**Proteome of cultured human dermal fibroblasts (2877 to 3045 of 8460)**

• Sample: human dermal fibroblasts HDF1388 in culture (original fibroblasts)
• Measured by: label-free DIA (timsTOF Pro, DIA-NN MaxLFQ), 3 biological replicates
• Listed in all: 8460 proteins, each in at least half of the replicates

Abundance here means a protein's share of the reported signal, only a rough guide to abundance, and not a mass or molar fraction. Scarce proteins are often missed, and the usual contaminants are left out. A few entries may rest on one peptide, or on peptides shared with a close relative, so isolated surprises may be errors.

rank	gene	protein_name	share (ppm)
2877	SUN1	SUN domain-containing protein 1	58
2878	UEVLD	Ubiquitin-conjugating enzyme E2 variant 3	58
2879	INPPL1	Phosphatidylinositol 3,4,5-trisphosphate 5-phosphatase 2	58
2880	TACC2	Transforming acidic coiled-coil-containing protein 2	58
2881	IRF2BPL	Probable E3 ubiquitin-protein ligase IRF2BPL	58
2882	ACACA	Acetyl-CoA carboxylase 1	58
2883	PHF5A	PHD finger-like domain-containing protein 5A	58
2884	WASL	Actin nucleation-promoting factor WASL	58
2885	TRAPPC3	Trafficking protein particle complex subunit 3	58
2886	EXOSC6	Exosome complex component MTR3	58
2887	PIN1	Peptidyl-prolyl cis-trans isomerase NIMA-interacting 1	58
2888	TMED5	Transmembrane emp24 domain-containing protein 5	58
2889	SZRD1	SUZ RNA-binding domain-containing	57
2890	ADPRS	ADP-ribosylhydrolase ARH3	57
2891	SIGMAR1	Sigma non-opioid intracellular receptor 1	57
2892	HLA-DRA	HLA class II histocompatibility antigen, DR alpha chain	57
2893	COPS7B	COP9 signalosome complex subunit 7b	57
2894	HECTD3	E3 ubiquitin-protein ligase HECTD3	57
2895	LACTB2	Endoribonuclease LACTB2	57
2896	WDR13	WD repeat-containing protein 13	57
2897	SERPING1	Plasma protease C1 inhibitor	57
2898	C1S	Complement C1s subcomponent	57
2899	IKBKG	NF-kappa-B essential modulator	57
2900	CCDC92	Coiled-coil domain-containing protein 92	57
2901	CTPS2	CTP synthase 2	57
2902	DDX46	Probable ATP-dependent RNA helicase DDX46	57
2903	RANBP3	Ran-binding protein 3	57
2904	MARK2	Serine/threonine-protein kinase MARK2	57
2905	RAP1GDS1	Rap1 GTPase-GDP dissociation stimulator 1	57
2906	NSA2	Ribosome biogenesis protein NSA2 homolog	57
2907	RAB27A	Ras-related protein Rab-27A	57
2908	ARHGEF40	Rho guanine nucleotide exchange factor 40	57
2909	CYP27B1	25-hydroxyvitamin D-1 alpha hydroxylase, mitochondrial	57
2910	STEAP1	STEAP1 protein	57
2911	GNPAT	Dihydroxyacetone phosphate acyltransferase	57
2912	STARD13	StAR-related lipid transfer protein 13	57
2913	CYP2R1	Vitamin D 25-hydroxylase	57
2914	SMC1A	Structural maintenance of chromosomes protein 1A	57
2915	ELP1	Elongator complex protein 1	57
2916	PCYT2	Ethanolamine-phosphate cytidylyltransferase	57
2917	PTGES2	Prostaglandin E synthase 2	57
2918	POLDIP3	Polymerase delta-interacting protein 3	57
2919	MAP4K5	Mitogen-activated protein kinase kinase kinase kinase 5	57
2920	TAF6L	TAF6-like RNA polymerase II p300/CBP-associated factor-associated factor 65 kDa subunit 6L	57
2921	POGLUT1	Protein O-glucosyltransferase 1	57
2922	SNX21	Sorting nexin-21	57
2923	BMP2K	BMP-2-inducible protein kinase	57
2924	WDR5	WD repeat-containing protein 5	57
2925	USP15	Ubiquitin carboxyl-terminal hydrolase 15	57
2926	FNTB	Protein farnesyltransferase subunit beta	57
2927	NDUFC2	NADH dehydrogenase [ubiquinone] 1 subunit C2	57
2928	SHC1	SHC-transforming protein 1	57
2929	BCAR1	Breast cancer anti-estrogen resistance protein 1	56
2930	FHAD1	Forkhead-associated domain-containing protein 1	56
2931	CERS2	Ceramide synthase 2	56
2932	TRIM26	Tripartite motif-containing protein 26	56
2933	TM9SF1	Transmembrane 9 superfamily member 1	56
2934	GPD1L	Glycerol-3-phosphate dehydrogenase 1-like protein	56
2935	FKBP8	Peptidyl-prolyl cis-trans isomerase FKBP8	56
2936	AUP1	Lipid droplet-regulating VLDL assembly factor AUP1	56
2937	PIEZO1	Piezo-type mechanosensitive ion channel component 1	56
2938	VPS26C	Vacuolar protein sorting-associated protein 26C	56
2939	MGAT2	Alpha-1,6-mannosyl-glycoprotein 2-beta-N-acetylglucosaminyltransferase	56
2940	ACOX3	Peroxisomal acyl-coenzyme A oxidase 3	56
2941	CDC42EP3	Cdc42 effector protein 3	56
2942	ATXN2	Ataxin-2	56
2943	WDR36	WD repeat-containing protein 36	56
2944	EHBP1L1	EH domain-binding protein 1-like protein 1	56
2945	MRPL45	Large ribosomal subunit protein mL45	56
2946	SASH1	SAM and SH3 domain-containing protein 1	56
2947	UGP2	UTP--glucose-1-phosphate uridylyltransferase	56
2948	MOB3A	MOB kinase activator 3A	56
2949	RTL8C	Retrotransposon Gag-like protein 8C	56
2950	RBM42	RNA-binding protein 42	56
2951	RBPJ	Recombining binding protein suppressor of hairless	56
2952	LMF2	Lipase maturation factor 2	56
2953	TFCP2	Alpha-globin transcription factor CP2	56
2954	ANGPTL2	Angiopoietin-related protein 2	56
2955	HSPA14	Heat shock 70 kDa protein 14	56
2956	FTSJ1	tRNA (cytidine(32)/guanosine(34)-2'-O)-methyltransferase	56
2957	CASP1	Caspase-1	56
2958	UBE2H	Ubiquitin-conjugating enzyme E2 H	56
2959	DDX47	Probable ATP-dependent RNA helicase DDX47	56
2960	ABCD1	ATP-binding cassette sub-family D member 1	56
2961	LUZP1	Leucine zipper protein 1	56
2962	PEX3	Peroxisomal biogenesis factor 3	55
2963	TOR1B	Torsin-1B	55
2964	RABGGTB	Geranylgeranyl transferase type-2 subunit beta	55
2965	UBL5	Ubiquitin-like protein 5	55
2966	NUBP1	Cytosolic Fe-S cluster assembly factor NUBP1	55
2967	CCDC9	Coiled-coil domain-containing protein 9	55
2968	LRRC32	Transforming growth factor beta activator LRRC32	55
2969	IRF3	Interferon regulatory factor 3	55
2970	WFS1	Wolframin	55
2971	PPIG	Peptidyl-prolyl cis-trans isomerase G	55
2972	NAA35	N-alpha-acetyltransferase 35, NatC auxiliary subunit	55
2973	NUP43	Nucleoporin Nup43	55
2974	TIMM8B	Mitochondrial import inner membrane translocase subunit Tim8 B	55
2975	RIPOR1	Rho family-interacting cell polarization regulator 1	55
2976	LIMS1	LIM and senescent cell antigen-like-containing domain protein 1	55
2977	TXNIP	Thioredoxin-interacting protein	55
2978	COA3	Cytochrome c oxidase assembly factor 3 homolog, mitochondrial	55
2979	VPS33B	Vacuolar protein sorting-associated protein 33B	55
2980	COMMD2	COMM domain-containing protein 2	55
2981	DENND4C	DENN domain-containing protein 4C	55
2982	NDUFA7	NADH dehydrogenase [ubiquinone] 1 alpha subcomplex subunit 7	55
2983	EHHADH	Peroxisomal bifunctional enzyme	55
2984	SCN2A	Sodium channel protein type 2 subunit alpha	55
2985	MTMR6	Phosphatidylinositol-3,5-bisphosphate 3-phosphatase MTMR6	55
2986	GSDMD	Gasdermin-D	55
2987	NDUFS7	NADH dehydrogenase [ubiquinone] iron-sulfur protein 7, mitochondrial	55
2988	METTL9	Protein-L-histidine N-pros-methyltransferase	55
2989	PNO1	RNA-binding protein PNO1	55
2990	SYNGR1	Synaptogyrin-1	55
2991	CHKB	Choline/ethanolamine kinase	55
2992	CARNMT1	Carnosine N-methyltransferase	54
2993	IGFBP7	Insulin-like growth factor-binding protein 7	54
2994	DFFA	DNA fragmentation factor subunit alpha	54
2995	CRYZL1	Quinone oxidoreductase-like protein 1	54
2996	NUP205	Nuclear pore complex protein Nup205	54
2997	LYPLA2	Acyl-protein thioesterase 2	54
2998	RHOT2	Mitochondrial Rho GTPase 2	54
2999	MICAL3	[F-actin]-monooxygenase MICAL3	54
3000	PPM1A	Protein phosphatase 1A	54
3001	CDK11B	Cyclin-dependent kinase 11B	54
3002	IPO11	Importin-11	54
3003	ZBTB8OS	Protein archease	54
3004	TUBGCP4	Gamma-tubulin complex component 4	54
3005	NFKB2	Nuclear factor NF-kappa-B p100 subunit	54
3006	CXXC1	CXXC-type zinc finger protein 1	54
3007	PLCB4	1-phosphatidylinositol 4,5-bisphosphate phosphodiesterase beta-4	54
3008	MBNL2	Muscleblind-like protein 2	54
3009	PDCD11	Protein RRP5 homolog	54
3010	PNPT1	Polyribonucleotide nucleotidyltransferase 1, mitochondrial	54
3011	SF3A2	Splicing factor 3A subunit 2	54
3012	THTPA	Thiamine-triphosphatase	54
3013	SUPV3L1	ATP-dependent RNA helicase SUPV3L1, mitochondrial	54
3014	RBM25	RNA-binding protein 25	54
3015	PEX14	Peroxisomal membrane protein PEX14	54
3016	PCDHGA12	Protocadherin gamma-A12	54
3017	VCPIP1	Deubiquitinating protein VCPIP1	54
3018	TBK1	Serine/threonine-protein kinase TBK1	54
3019	VAMP7	Vesicle-associated membrane protein 7	54
3020	RAP1A	Ras-related protein Rap-1A	54
3021	RNF126	E3 ubiquitin-protein ligase RNF126	54
3022	GPR108	Protein GPR108	54
3023	MAPK9	Mitogen-activated protein kinase 9	54
3024	UPF2	Regulator of nonsense transcripts 2	53
3025	PRPF38A	Pre-mRNA-splicing factor 38A	53
3026	MPDZ	Multiple PDZ domain protein	53
3027	FDX2	Ferredoxin-2, mitochondrial	53
3028	CIAPIN1	Anamorsin	53
3029	ENPP1	Ectonucleotide pyrophosphatase/phosphodiesterase family member 1	53
3030	SDHD	Succinate dehydrogenase [ubiquinone] cytochrome b small subunit, mitochondrial	53
3031	PLIN2	Perilipin-2	53
3032	PRRC2B	Protein PRRC2B	53
3033	DPY30	Protein dpy-30 homolog	53
3034	MALT1	Mucosa-associated lymphoid tissue lymphoma translocation protein 1	53
3035	SELENON	Selenoprotein N	53
3036	GNAI1	Guanine nucleotide-binding protein G(i) subunit alpha-1	53
3037	ENY2	Transcription and mRNA export factor ENY2	53
3038	TMEM123	Porimin	53
3039	HTT	Huntingtin	53
3040	UBE4B	Ubiquitin conjugation factor E4 B	53
3041	DCTN5	Dynactin subunit 5	53
3042	NELFB	Negative elongation factor B	53
3043	WASHC2A	WASH complex subunit 2A	53
3044	TH	Tyrosine 3-monooxygenase	53
3045	SPTLC2	Serine palmitoyltransferase 2	53